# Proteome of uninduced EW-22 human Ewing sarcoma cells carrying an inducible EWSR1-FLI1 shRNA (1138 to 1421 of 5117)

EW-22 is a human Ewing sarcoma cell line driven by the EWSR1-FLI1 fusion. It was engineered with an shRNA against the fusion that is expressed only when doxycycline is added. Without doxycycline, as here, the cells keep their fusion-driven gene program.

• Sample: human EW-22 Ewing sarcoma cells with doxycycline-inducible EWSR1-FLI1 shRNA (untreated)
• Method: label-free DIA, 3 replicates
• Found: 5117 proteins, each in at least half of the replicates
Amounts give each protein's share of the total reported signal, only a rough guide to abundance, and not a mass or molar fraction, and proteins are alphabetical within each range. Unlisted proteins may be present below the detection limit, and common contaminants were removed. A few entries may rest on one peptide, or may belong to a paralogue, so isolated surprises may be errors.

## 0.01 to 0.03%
ATP-binding cassette sub-family B member 6 (ABCB6); Monoacylglycerol lipase ABHD6 (ABHD6); 3-ketoacyl-CoA thiolase, mitochondrial (ACAA2); Golgi resident protein GCP60 (ACBD3); Fatty acid CoA ligase Acsl3 (ACSL3); Alpha-adducin (ADD1); Adenosine kinase (ADK); Mitochondrial inner membrane m-AAA protease component AFG3L2 (AFG3L2); Acylglycerol kinase, mitochondrial (AGK); GTP:AMP phosphotransferase AK3, mitochondrial (AK3); A-kinase anchor protein 12 (AKAP12); Delta-1-pyrroline-5-carboxylate dehydrogenase, mitochondrial (ALDH4A1); Annexin A7 (ANXA7); AP-1 complex subunit beta-1 (AP1B1); Apoptotic protease-activating factor 1 (APAF1); Apolipoprotein E (APOE); Arf-GAP with Rho-GAP domain, ANK repeat and PH domain-containing protein 1 (ARAP1); ADP-ribosylation factor 5 (ARF5); AT-rich interactive domain-containing protein 1A (ARID1A).
ADP-ribosylation factor-like protein 3 (ARL3); Actin-related protein 2/3 complex subunit 1A (ARPC1A); Actin-related protein 2/3 complex subunit 3 (ARPC3); Activating signal cointegrator 1 complex subunit 3 (ASCC3); Sodium/potassium-transporting ATPase subunit beta-3 (ATP1B3); ATP synthase peripheral stalk subunit b, mitochondrial (ATP5PB); V-type proton ATPase subunit C 1 (ATP6V1C1); Ribosome biogenesis protein BOP1 (BOP1); Bystin (BYSL); Calpain small subunit 1 (CAPNS1); Catalase (CAT); Core-binding factor subunit beta (CBFB); Centrosomal protein of 170 kDa (CEP170); Charged multivesicular body protein 5 (CHMP5); Probable cytosolic iron-sulfur protein assembly protein CIAO1 (CIAO1); UMP-CMP kinase (CMPK1); Cytosolic non-specific dipeptidase (CNDP2); Collagen alpha-1(XVIII) chain (COL18A1); Procollagen galactosyltransferase 1 (COLGALT1).
Cleavage and polyadenylation specificity factor subunit 7 (CPSF7); Carnitine O-palmitoyltransferase 2, mitochondrial (CPT2); Tyrosine-protein kinase CSK (CSK); Casein kinase II subunit alpha' (CSNK2A2); CTP synthase 2 (CTPS2); Cathepsin B (CTSB); Cullin-1 (CUL1); Cullin-3 (CUL3); Cullin-4B (CUL4B); Protein CutA (CUTA); Cytoplasmic FMR1-interacting protein 1 (CYFIP1); Lanosterol 14-alpha demethylase (CYP51A1); Drebrin-like protein (DBNL); ATP-dependent RNA helicase DDX24 (DDX24); 7-dehydrocholesterol reductase (DHCR7); Pre-mRNA-splicing factor ATP-dependent RNA helicase DHX16 (DHX16); Exosome complex exonuclease RRP44 (DIS3); Dystrophin (DMD); Dynein axonemal assembly factor 5 (DNAAF5).
DnaJ homolog subfamily B member 11 (DNAJB11); DnaJ homolog subfamily B member 4 (DNAJB4); Dedicator of cytokinesis protein 8 (DOCK8); Dolichol-phosphate mannosyltransferase subunit 1 (DPM1); Desmoplakin (DSP); Cytoplasmic dynein 1 light intermediate chain 1 (DYNC1LI1); Delta(3,5)-Delta(2,4)-dienoyl-CoA isomerase, mitochondrial (ECH1); Endothelial differentiation-related factor 1 (EDF1); Histone-lysine N-methyltransferase EHMT2 (EHMT2); Translation initiation factor eIF2B subunit gamma (EIF2B3); Translation initiation factor eIF2B subunit epsilon (EIF2B5); Eukaryotic translation initiation factor 2 subunit 3 (EIF2S3); Elongin-C (ELOC); BRCA2-interacting transcriptional repressor EMSY (EMSY); Protein enabled homolog (ENAH); Ectonucleoside triphosphate diphosphohydrolase 3 (ENTPD3); Erlin-2 (ERLIN2); Exosome complex component 10 (EXOSC10); Fatty acid-binding protein 5 (FABP5).
Acyl-CoA 6-desaturase (FADS2); FAS-associated factor 2 (FAF2); Protein FAM167B (FAM167B); F-box only protein 38 (FBXO38); Fermitin family homolog 3 (FERMT3); Protein flightless-1 homolog (FLII); Lysosomal alpha-glucosidase (GAA); GTPase-activating protein and VPS9 domain-containing protein 1 (GAPVD1); Guanine nucleotide-binding protein G(I)/G(S)/G(T) subunit beta-2 (GNB2); Guanine nucleotide-binding protein G(I)/G(S)/G(O) subunit gamma-5 (GNG5); Guanine nucleotide-binding protein-like 3 (GNL3); N-acetylglucosamine-6-sulfatase (GNS); Golgin subfamily A member 4 (GOLGA4); G patch domain-containing protein 4 (GPATCH4); G-rich sequence factor 1 (GRSF1); General transcription factor IIH subunit 1 (GTF2H1); GTP-binding protein 1 (GTPBP1); Histidine--tRNA ligase, cytoplasmic (HARS1); HBS1-like protein (HBS1L).
Histone deacetylase 1 (HDAC1); Hexokinase-1 (HK1); Hexokinase-2 (HK2); Non-histone chromosomal protein HMG-14 (HMGN1); Very-long-chain 3-oxoacyl-CoA reductase (HSD17B12); Heat shock-related 70 kDa protein 2 (HSPA2); Insulin-degrading enzyme (IDE); Isocitrate dehydrogenase [NAD] subunit beta, mitochondrial (IDH3B); Inositol-3-phosphate synthase 1 (ISYNA1); Junctional adhesion molecule C (JAM3); Junction plakoglobin (JUP); Katanin p60 ATPase-containing subunit A-like 2 (KATNAL2); BTB/POZ domain-containing protein KCTD7 (KCTD7); Kinesin-like protein KIF23 (KIF23); Kinesin-like protein KIF2A (KIF2A); Kinesin light chain 1 (KLC1); Kelch-like protein 7 (KLHL7); Histone-lysine N-methyltransferase 2D (KMT2D); Importin subunit alpha-4 (KPNA3).
Laminin subunit beta-1 (LAMB1); Laminin subunit gamma-1 (LAMC1); Glutathione S-transferase LANCL1 (LANCL1); Ribosomal biogenesis protein LAS1L (LAS1L); Lysophosphatidylcholine acyltransferase 1 (LPCAT1); Alpha-2-macroglobulin receptor-associated protein (LRPAP1); Protein LSM14 homolog B (LSM14B); Lanosterol synthase (LSS); Luc7-like protein 3 (LUC7L3); Membrane-associated guanylate kinase, WW and PDZ domain-containing protein 3 (MAGI3); MAP7 domain-containing protein 1 (MAP7D1); Cell surface glycoprotein MUC18 (MCAM); Malignant T-cell-amplified sequence 1 (MCTS1); Glutathione S-transferase 3, mitochondrial (MGST3); Methylmalonyl-CoA mutase, mitochondrial (MMUT); Mannosyl-oligosaccharide glucosidase (MOGS); Mannose-6-phosphate isomerase (MPI); Double-strand break repair protein MRE11 (MRE11); Metastasis-associated protein MTA1 (MTA1).
Mitochondrial carrier homolog 2 (MTCH2); Monofunctional C1-tetrahydrofolate synthase, mitochondrial (MTHFD1L); Myosin-14 (MYH14); Myomesin-2 (MYOM2); Mitotic-spindle organizing protein 1 (MZT1); Alpha-soluble NSF attachment protein (NAPA); NADH dehydrogenase [ubiquinone] 1 alpha subcomplex subunit 9, mitochondrial (NDUFA9); NADH dehydrogenase [ubiquinone] iron-sulfur protein 3, mitochondrial (NDUFS3); NADH dehydrogenase [ubiquinone] flavoprotein 1, mitochondrial (NDUFV1); Protein Niban 2 (NIBAN2); Protein NipSnap homolog 2 (NIPSNAP2); Glycylpeptide N-tetradecanoyltransferase 1 (NMT1); Nucleolar and coiled-body phosphoprotein 1 (NOLC1); Nuclear pore complex protein Nup153 (NUP153); Nuclear pore complex protein Nup214 (NUP214); Nuclear pore complex protein Nup98-Nup96 (NUP98); Ornithine aminotransferase, mitochondrial (OAT); Obscurin-like protein 1 (OBSL1); Oxysterol-binding protein 1 (OSBP).
Polyadenylate-binding protein 4 (PABPC4); Polyadenylate-binding protein 2 (PABPN1); Protein kinase C and casein kinase substrate in neurons protein 2 (PACSIN2); Platelet-activating factor acetylhydrolase IB subunit alpha2 (PAFAH1B2); Partitioning defective 3 homolog (PARD3); Pterin-4-alpha-carbinolamine dehydratase 2 (PCBD2); Poly(rC)-binding protein 3 (PCBP3); Protein-L-isoaspartate(D-aspartate) O-methyltransferase (PCMT1); 28 kDa heat- and acid-stable phosphoprotein (PDAP1); Phosphoacetylglucosamine mutase (PGM3); Pleiotropic regulator 1 (PLRG1); Plexin-D1 (PLXND1); Mitochondrial-processing peptidase subunit alpha (PMPCA); Pinin (PNN); Purine nucleoside phosphorylase (PNP); Pogo transposable element with ZNF domain (POGZ); Ribonucleases P/MRP protein subunit POP1 (POP1); Peptidyl-prolyl cis-trans isomerase F, mitochondrial (PPIF); Peptidyl-prolyl cis-trans isomerase-like 1 (PPIL1).
Protein phosphatase 1F (PPM1F); Serine/threonine-protein phosphatase PP1-alpha catalytic subunit (PPP1CA); Serine/threonine-protein phosphatase PP1-beta catalytic subunit (PPP1CB); Serine/threonine-protein phosphatase 2A 55 kDa regulatory subunit B alpha isoform (PPP2R2A); Serine/threonine-protein phosphatase 5 (PPP5C); Serine/threonine-protein phosphatase 6 regulatory subunit 3 (PPP6R3); cAMP-dependent protein kinase type II-alpha regulatory subunit (PRKAR2A); U4/U6 small nuclear ribonucleoprotein Prp3 (PRPF3); U4/U6 small nuclear ribonucleoprotein Prp4 (PRPF4); Periaxin (PRX); Prosaposin (PSAP); 26S proteasome non-ATPase regulatory subunit 7 (PSMD7); Proteasome activator complex subunit 3 (PSME3); Phosphoserine phosphatase (PSPH); Polypyrimidine tract-binding protein 2 (PTBP2); Prostaglandin F2 receptor negative regulator (PTGFRN); Prostaglandin reductase 1 (PTGR1); Focal adhesion kinase 1 (PTK2); Tyrosine-protein phosphatase non-receptor type 1 (PTPN1).
Receptor-type tyrosine-protein phosphatase F (PTPRF); Peroxidasin homolog (PXDN); Pyrroline-5-carboxylate reductase 3 (PYCR3); Ras-related protein Rab-10 (RAB10); Ras-related protein Rab-1A (RAB1A); Ras-related protein Rab-6A (RAB6A); Rab-like protein 6 (RABL6); ATP-dependent DNA helicase Q1 (RECQL); Transcription factor p65 (RELA); Chaperone Ric-8A (RIC8A); Replication protein A 32 kDa subunit (RPA2); Ribonucleoside-diphosphate reductase subunit M2 (RRM2); Reticulon-3 (RTN3); RNA transcription, translation and transport factor protein (RTRAF); SAP domain-containing ribonucleoprotein (SARNP); U4/U6.U5 tri-snRNP-associated protein 1 (SART1); Secernin-1 (SCRN1); Syntenin-1 (SDCBP); Protein transport protein Sec23A (SEC23A).
Protein transport protein Sec61 subunit beta (SEC61B); Protein adenylyltransferase SelO, mitochondrial (SELENOO); Septin-6 (SEPTIN6); Histone-lysine N-methyltransferase SETD2 (SETD2); Splicing factor 3B subunit 4 (SF3B4); SHC-transforming protein 1 (SHC1); Superkiller complex protein 3 (SKIC3); Monocarboxylate transporter 1 (SLC16A1); Neutral amino acid transporter A (SLC1A4); Long-chain fatty acid transport protein 4 (SLC27A4); SWI/SNF-related matrix-associated actin-dependent regulator of chromatin subfamily A member 4 (SMARCA4); SWI/SNF-related matrix-associated actin-dependent regulator of chromatin subfamily B member 1 (SMARCB1); SWI/SNF-related matrix-associated actin-dependent regulator of chromatin subfamily D member 1 (SMARCD1); NHP2-like protein 1 (SNU13); Protein SON (SON); Spartin (SPART); Signal recognition particle subunit SRP54 (SRP54); Signal recognition particle receptor subunit beta (SRPRB); Serine/arginine-rich splicing factor 11 (SRSF11).
Serine/arginine-rich splicing factor 2 (SRSF2); Serine/arginine-rich splicing factor 5 (SRSF5); Activated RNA polymerase II transcriptional coactivator p15 (SUB1); Tubulin-specific chaperone A (TBCA); Tubulin-folding cofactor B (TBCB); Thromboxane-A synthase (TBXAS1); THUMP domain-containing protein 1 (THUMPD1); Thy-1 membrane glycoprotein (THY1); Mitochondrial import inner membrane translocase subunit TIM44 (TIMM44); TIP41-like protein (TIPRL); Tight junction protein 2 (TJP2); Transmembrane emp24 domain-containing protein 5 (TMED5); Lamina-associated polypeptide 2, isoform alpha (TMPO); Protein disulfide-isomerase TMX3 (TMX3); Transportin-3 (TNPO3); Mitochondrial import receptor subunit TOM34 (TOMM34); Mitochondrial import receptor subunit TOM70 (TOMM70); DNA topoisomerase 2-alpha (TOP2A); Transformer-2 protein homolog alpha (TRA2A).
Triple functional domain protein (TRIO); tRNA methyltransferase 10 homolog C (TRMT10C); Tubulin beta-2B chain (TUBB2B); Twinfilin-1 (TWF1); Twinfilin-2 (TWF2); Alpha-taxilin (TXLNA); Thymidylate synthase (TYMS); Ubiquitin-protein ligase E3A (UBE3A); Ubiquitin conjugation factor E4 B (UBE4B); UBX domain-containing protein 1 (UBXN1); Ubiquitin recognition factor in ER-associated degradation protein 1 (UFD1); Ubiquitin-fold modifier 1 (UFM1); UTP--glucose-1-phosphate uridylyltransferase (UGP2); Protein unc-45 homolog A (UNC45A); Ubiquitin carboxyl-terminal hydrolase 10 (USP10); Ubiquitin carboxyl-terminal hydrolase 11 (USP11); Ubiquitin carboxyl-terminal hydrolase 15 (USP15); Ubiquitin carboxyl-terminal hydrolase 39 (USP39); Probable U3 small nucleolar RNA-associated protein 11 (UTP11).
Small subunit processome component 20 homolog (UTP20); Guanine nucleotide exchange factor VAV2 (VAV2); von Willebrand factor A domain-containing protein 8 (VWA8); WD repeat-containing protein 36 (WDR36); Protein wntless homolog (WLS); YTH domain-containing family protein 2 (YTHDF2); BUB3-interacting and GLEBS motif-containing protein ZNF207 (ZNF207); Zinc finger protein 532 (ZNF532).

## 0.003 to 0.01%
Apoptosis regulator BAX (BAX); Endoglin (ENG); Insulin-like growth factor 2 mRNA-binding protein 2 (IGF2BP2); Microtubule-associated protein tau (MAPT); Unconventional myosin-IXb (MYO9B); NADH dehydrogenase [ubiquinone] 1 alpha subcomplex subunit 10, mitochondrial (NDUFA10); Pescadillo homolog (PES1); PITH domain-containing protein 1 (PITHD1); Ribosomal RNA processing protein 1 homolog B (RRP1B); Transcription elongation regulator 1 (TCERG1).